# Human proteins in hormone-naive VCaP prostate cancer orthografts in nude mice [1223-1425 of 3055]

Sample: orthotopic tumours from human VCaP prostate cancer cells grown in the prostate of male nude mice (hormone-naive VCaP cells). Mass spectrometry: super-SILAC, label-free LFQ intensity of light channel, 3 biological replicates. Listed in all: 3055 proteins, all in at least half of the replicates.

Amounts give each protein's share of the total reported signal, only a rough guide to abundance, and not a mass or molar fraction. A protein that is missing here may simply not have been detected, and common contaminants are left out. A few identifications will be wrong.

1223. Heat shock 70 kDa protein 14 (HSPA14) [0.014%]
1224. Dual specificity mitogen-activated protein kinase kinase 2 (MAP2K2) [0.014%]
1225. E3 ubiquitin-protein ligase RNF213 (RNF213) [0.014%]
1226. DNA damage-binding protein 1 (DDB1) [0.014%]
1227. NADH dehydrogenase [ubiquinone] 1 beta subcomplex subunit 11, mitochondrial (NDUFB11) [0.014%]
1228. rRNA methyltransferase 3, mitochondrial (MRM3) [0.014%]
1229. Vacuolar protein sorting-associated protein 45 (VPS45) [0.014%]
1230. Large ribosomal subunit protein uL24m (MRPL24) [0.014%]
1231. Dual specificity mitogen-activated protein kinase kinase 4 (MAP2K4) [0.014%]
1232. Large ribosomal subunit protein uL2m (MRPL2) [0.014%]
1233. Peptidyl-prolyl cis-trans isomerase FKBP10 (FKBP10) [0.014%]
1234. Surfeit locus protein 2 (SURF2) [0.014%]
1235. Coiled-coil domain-containing protein 22 (CCDC22) [0.014%]
1236. Mitochondrial 2-oxoglutarate/malate carrier protein (SLC25A11) [0.014%]
1237. Lipolysis-stimulated lipoprotein receptor (LSR) [0.014%]
1238. U3 small nucleolar RNA-associated protein 4 homolog (UTP4) [0.014%]
1239. Very-long-chain enoyl-CoA reductase (TECR) [0.014%]
1240. Scinderin (SCIN) [0.014%]
1241. Large ribosomal subunit protein mL62 (MRPL58) [0.014%]
1242. Serum paraoxonase/arylesterase 2 (PON2) [0.013%]
1243. Ran-binding protein 6 (RANBP6) [0.013%]
1244. Cytochrome c oxidase subunit 5B, mitochondrial (COX5B) [0.013%]
1245. Thyroid receptor-interacting protein 11 (TRIP11) [0.013%]
1246. Oxygen-dependent coproporphyrinogen-III oxidase, mitochondrial (CPOX) [0.013%]
1247. Ubiquitin carboxyl-terminal hydrolase isozyme L5 (UCHL5) [0.013%]
1248. Hepatocyte growth factor-regulated tyrosine kinase substrate (HGS) [0.013%]
1249. SWI/SNF-related matrix-associated actin-dependent regulator of chromatin subfamily A member 5 (SMARCA5) [0.013%]
1250. Lysosomal acid lipase/cholesteryl ester hydrolase (LIPA) [0.013%]
1251. Caldesmon (CALD1) [0.013%]
1252. Enhancer of mRNA-decapping protein 4 (EDC4) [0.013%]
1253. Nucleoside diphosphate kinase 3 (NME3) [0.013%]
1254. N-acetylglucosamine-6-sulfatase (GNS) [0.013%]
1255. Importin-9 (IPO9) [0.013%]
1256. Serrate RNA effector molecule homolog (SRRT) [0.013%]
1257. U5 small nuclear ribonucleoprotein 40 kDa protein (SNRNP40) [0.013%]
1258. Bis(5'-nucleosyl)-tetraphosphatase [asymmetrical] (NUDT2) [0.013%]
1259. Ubiquitin thioesterase OTUB1 (OTUB1) [0.013%]
1260. Histone PARylation factor 1 (HPF1) [0.013%]
1261. Mitochondrial adenyl nucleotide antiporter SLC25A24 (SLC25A24) [0.013%]
1262. Tropomodulin-3 (TMOD3) [0.013%]
1263. Splicing factor 3A subunit 3 (SF3A3) [0.013%]
1264. DNA polymerase alpha subunit B (POLA2) [0.013%]
1265. Zinc finger protein 460 (ZNF460) [0.013%]
1266. Haloacid dehalogenase-like hydrolase domain-containing protein 3 (HDHD3) [0.013%]
1267. Cytochrome c oxidase subunit 5A, mitochondrial (COX5A) [0.013%]
1268. Dolichyl-diphosphooligosaccharide--protein glycosyltransferase subunit MAGT1 (MAGT1) [0.013%]
1269. tRNA (guanine-N(7)-)-methyltransferase (METTL1) [0.013%]
1270. Tumor susceptibility gene 101 protein (TSG101) [0.013%]
1271. Peroxidasin homolog (PXDN) [0.013%]
1272. Interleukin enhancer-binding factor 3 (ILF3) [0.013%]
1273. Signal peptidase complex subunit 2 (SPCS2) [0.013%]
1274. Geranylgeranyl transferase type-2 subunit alpha (RABGGTA) [0.013%]
1275. V-type proton ATPase catalytic subunit A (ATP6V1A) [0.013%]
1276. Oxaloacetate tautomerase FAHD1, mitochondrial (FAHD1) [0.013%]
1277. Syntenin-1 (SDCBP) [0.013%]
1278. Insulin-like growth factor 1 receptor (IGF1R) [0.013%]
1279. Protein phosphatase Slingshot homolog 3 (SSH3) [0.013%]
1280. L-2-hydroxyglutarate dehydrogenase, mitochondrial (L2HGDH) [0.013%]
1281. F-box-like/WD repeat-containing protein TBL1XR1 (TBL1XR1) [0.013%, detected in 2 of 3]
1282. Adenylyl cyclase-associated protein 1 (CAP1) [0.013%]
1283. Long-chain fatty acid transport protein 2 (SLC27A2) [0.013%]
1284. Probable rRNA-processing protein EBP2 (EBNA1BP2) [0.013%]
1285. Ataxin-2-like protein (ATXN2L) [0.013%]
1286. Mitochondrial glutathione transporter SLC25A40 (SLC25A40) [0.013%]
1287. Grancalcin (GCA) [0.013%]
1288. Nucleosome-remodeling factor subunit BPTF (BPTF) [0.013%]
1289. DnaJ homolog subfamily C member 13 (DNAJC13) [0.013%]
1290. Dual specificity mitogen-activated protein kinase kinase 6 (MAP2K6) [0.012%]
1291. Intraflagellar transport protein 81 homolog (IFT81) [0.012%]
1292. Deoxyguanosine kinase, mitochondrial (DGUOK) [0.012%]
1293. Zinc finger protein-like 1 (ZFPL1) [0.012%]
1294. Nuclear pore glycoprotein p62 (NUP62) [0.012%]
1295. Extended synaptotagmin-2 (ESYT2) [0.012%]
1296. Proteasome subunit beta type-2 (PSMB2) [0.012%]
1297. NADH dehydrogenase [ubiquinone] 1 alpha subcomplex assembly factor 2 (NDUFAF2) [0.012%]
1298. Tetratricopeptide repeat protein 27 (TTC27) [0.012%]
1299. Guanine nucleotide-binding protein G(i) subunit alpha-3 (GNAI3) [0.012%]
1300. Large ribosomal subunit protein uL15m (MRPL15) [0.012%]
1301. Mitochondrial import receptor subunit TOM34 (TOMM34) [0.012%]
1302. Phosphatidylinositol-3-phosphatase SAC1 (SACM1L) [0.012%, detected in 2 of 3]
1303. Small ribosomal subunit protein uS17m (MRPS17) [0.012%]
1304. Unconventional myosin-Ib (MYO1B) [0.012%]
1305. Protein SCAF11 (SCAF11) [0.012%]
1306. Solute carrier family 35 member E1 (SLC35E1) [0.012%]
1307. Origin recognition complex subunit 3 (ORC3) [0.012%]
1308. 2-oxoisovalerate dehydrogenase subunit alpha, mitochondrial (BCKDHA) [0.012%]
1309. Large ribosomal subunit protein uL16m (MRPL16) [0.012%]
1310. NADH dehydrogenase [ubiquinone] 1 alpha subcomplex subunit 11 (NDUFA11) [0.012%]
1311. CD81 antigen (CD81) [0.012%]
1312. Cullin-4A (CUL4A) [0.012%]
1313. TBC1 domain family member 9B (TBC1D9B) [0.012%]
1314. Vasodilator-stimulated phosphoprotein (VASP) [0.012%]
1315. UBX domain-containing protein 6 (UBXN6) [0.012%]
1316. Dihydroorotate dehydrogenase (quinone), mitochondrial (DHODH) [0.012%]
1317. Small ribosomal subunit protein mS35 (MRPS35) [0.012%]
1318. Biotin--protein ligase (HLCS) [0.012%]
1319. WD repeat-containing protein 1 (WDR1) [0.012%]
1320. COP9 signalosome complex subunit 4 (COPS4) [0.012%]
1321. 2-hydroxyacyl-CoA lyase 1 (HACL1) [0.012%]
1322. Ribosomal RNA-processing protein 7 homolog A (RRP7A) [0.012%]
1323. RNA-binding protein 47 (RBM47) [0.012%]
1324. Exocyst complex component 4 (EXOC4) [0.012%]
1325. Schlafen family member 5 (SLFN5) [0.012%]
1326. RAB7A-interacting MON1-CCZ1 complex subunit 1 (RIMOC1) [0.012%]
1327. 2-methoxy-6-polyprenyl-1,4-benzoquinol methylase, mitochondrial (COQ5) [0.012%]
1328. Small ribosomal subunit protein uS2m (MRPS2) [0.012%]
1329. Armadillo-like helical domain-containing protein 3 (ARMH3) [0.012%]
1330. Nicotinamide/nicotinic acid mononucleotide adenylyltransferase 1 (NMNAT1) [0.012%]
1331. FYVE and coiled-coil domain-containing protein 1 (FYCO1) [0.012%]
1332. KH domain-containing, RNA-binding, signal transduction-associated protein 3 (KHDRBS3) [0.012%]
1333. H3L-like histone (Q6TXQ4) [0.012%, detected in 2 of 3]
1334. Cleavage and polyadenylation specificity factor subunit 1 (CPSF1) [0.012%]
1335. Dolichyl-diphosphooligosaccharide--protein glycosyltransferase subunit STT3B (STT3B) [0.012%]
1336. A-kinase anchor protein 1, mitochondrial (AKAP1) [0.012%]
1337. Beta-1,4-galactosyltransferase 1 (B4GALT1) [0.012%]
1338. Mitochondrial inner membrane protein OXA1L (OXA1L) [0.012%]
1339. Sister chromatid cohesion protein PDS5 homolog B (PDS5B) [0.012%]
1340. Large ribosomal subunit protein mL63 (MRPL57) [0.012%, detected in 2 of 3]
1341. Serine/threonine-protein kinase VRK1 (VRK1) [0.012%]
1342. Acyl-CoA-binding protein (DBI) [0.012%]
1343. Sorting nexin-27 (SNX27) [0.012%]
1344. Translation initiation factor eIF2B subunit gamma (EIF2B3) [0.012%]
1345. Secretory carrier-associated membrane protein 3 (SCAMP3) [0.012%]
1346. Endoplasmic reticulum aminopeptidase 1 (ERAP1) [0.012%]
1347. Ribosomal RNA-processing protein 8 (RRP8) [0.012%]
1348. Ragulator complex protein LAMTOR3 (LAMTOR3) [0.012%]
1349. Large ribosomal subunit protein mL66 (MRPS18A) [0.012%]
1350. Checkpoint protein HUS1 (HUS1) [0.012%]
1351. Tyrosyl-DNA phosphodiesterase 2 (TDP2) [0.012%]
1352. Large ribosomal subunit protein mL48 (MRPL48) [0.012%]
1353. E3 ubiquitin-protein ligase TRIM4 (TRIM4) [0.012%, detected in 2 of 3]
1354. Putative hydrolase DDAH2 (DDAH2) [0.012%]
1355. GPI-anchor transamidase component PIGT (PIGT) [0.012%]
1356. Torsin-1B (TOR1B) [0.012%]
1357. Endoplasmic reticulum transmembrane helix translocase (ATP13A1) [0.012%]
1358. Signal transducer and activator of transcription 2 (STAT2) [0.012%]
1359. Acid sphingomyelinase-like phosphodiesterase 3b (SMPDL3B) [0.012%]
1360. Methyl-CpG-binding domain protein 3 (MBD3) [0.012%]
1361. Superkiller complex protein 8 (SKIC8) [0.012%]
1362. ATP-dependent RNA helicase DDX3Y (DDX3Y) [0.012%]
1363. Dihydropyrimidinase-related protein 3 (DPYSL3) [0.011%]
1364. Glutathione S-transferase theta-1 (GSTT1) [0.011%]
1365. Alternative protein MKKS (MKKS) [0.011%]
1366. Large ribosomal subunit protein mL40 (MRPL40) [0.011%]
1367. Aladin (AAAS) [0.011%]
1368. Oxysterol-binding protein-related protein 8 (OSBPL8) [0.011%]
1369. Catenin alpha-1 (CTNNA1) [0.011%]
1370. Lysophosphatidylcholine acyltransferase 1 (LPCAT1) [0.011%]
1371. Serine/threonine-protein phosphatase 1 regulatory subunit 10 (PPP1R10) [0.011%]
1372. Secretory carrier-associated membrane protein 4 (SCAMP4) [0.011%]
1373. 26S proteasome non-ATPase regulatory subunit 6 (PSMD6) [0.011%]
1374. Ral GTPase-activating protein subunit beta (RALGAPB) [0.011%]
1375. UMP-CMP kinase (CMPK1) [0.011%]
1376. Tyrosine-protein phosphatase non-receptor type 1 (PTPN1) [0.011%]
1377. Transmembrane protease serine 2 (TMPRSS2) [0.011%]
1378. tRNA (guanine(26)-N(2))-dimethyltransferase (TRMT1) [0.011%]
1379. Translational activator of cytochrome c oxidase 1 (TACO1) [0.011%]
1380. Cation-dependent mannose-6-phosphate receptor (M6PR) [0.011%]
1381. Ubiquitin carboxyl-terminal hydrolase 9X (USP9X) [0.011%]
1382. CCA tRNA nucleotidyltransferase 1, mitochondrial (TRNT1) [0.011%]
1383. Large ribosomal subunit protein uL23m (MRPL23) [0.011%]
1384. Centromere protein C (CENPC) [0.011%]
1385. C-Jun-amino-terminal kinase-interacting protein 4 (SPAG9) [0.011%]
1386. Nuclear envelope pore membrane protein POM 121C (POM121C/POM121) [0.011%, detected in 2 of 3]
1387. mRNA cap guanine-N(7) methyltransferase (RNMT) [0.011%]
1388. Small ribosomal subunit protein mS26 (MRPS26) [0.011%]
1389. E3 ubiquitin-protein ligase UHRF1 (UHRF1) [0.011%]
1390. Large ribosomal subunit protein mL49 (MRPL49) [0.011%]
1391. Alpha-2-macroglobulin receptor-associated protein (LRPAP1) [0.011%]
1392. WASH complex subunit 5 (WASHC5) [0.011%]
1393. Methylcrotonoyl-CoA carboxylase subunit alpha, mitochondrial (MCCC1) [0.011%]
1394. Adenylate kinase 2, mitochondrial (AK2) [0.011%]
1395. E3 ubiquitin-protein ligase ZFP91 (ZFP91) [0.011%]
1396. Conserved oligomeric Golgi complex subunit 4 (COG4) [0.011%]
1397. Vacuolar protein sorting-associated protein 53 homolog (VPS53) [0.011%]
1398. Transcription elongation factor A protein 1 (TCEA1) [0.011%]
1399. Histone-lysine N-methyltransferase EHMT2 (EHMT2) [0.011%]
1400. Ubiquitin-like modifier-activating enzyme ATG7 (ATG7) [0.011%]
1401. ATP synthase subunit s, mitochondrial (DMAC2L) [0.011%]
1402. Ribosomal RNA small subunit methyltransferase NEP1 (EMG1) [0.011%, detected in 2 of 3]
1403. Sphingolipid delta(4)-desaturase DES1 (DEGS1) [0.011%]
1404. Probable cytosolic iron-sulfur protein assembly protein CIAO1 (CIAO1) [0.011%]
1405. Ran-binding protein 3 (RANBP3) [0.011%]
1406. Bifunctional methylenetetrahydrofolate dehydrogenase/cyclohydrolase, mitochondrial (MTHFD2) [0.011%]
1407. Nucleolar protein 3 (NOL3) [0.011%]
1408. Acetyl-coenzyme A synthetase, cytoplasmic (ACSS2) [0.011%]
1409. Regulator of microtubule dynamics protein 3 (RMDN3) [0.011%]
1410. Periodic tryptophan protein 1 homolog (PWP1) [0.011%]
1411. Transcription elongation regulator 1 (TCERG1) [0.011%, detected in 2 of 3]
1412. Uroporphyrinogen decarboxylase (UROD) [0.011%]
1413. Enoyl-[acyl-carrier-protein] reductase, mitochondrial (MECR) [0.011%]
1414. Nucleolar protein 58 (NOP58) [0.011%, detected in 2 of 3]
1415. Xaa-Pro dipeptidase (PEPD) [0.011%]
1416. Developmentally-regulated GTP-binding protein 2 (DRG2) [0.011%]
1417. ATP-dependent RNA helicase DDX42 (DDX42) [0.011%]
1418. Inverted formin-2 (INF2) [0.011%]
1419. N-acylethanolamine-hydrolyzing acid amidase (NAAA) [0.011%]
1420. Integrator complex assembly factor BRAT1 (BRAT1) [0.011%]
1421. Methyltransferase-like 26 (METTL26) [0.011%]
1422. Myosin-14 (MYH14) [0.011%]
1423. Transmembrane protein 214 (TMEM214) [0.011%]
1424. Elongin-A (ELOA) [0.011%]
1425. BH3-interacting domain death agonist (BID) [0.011%]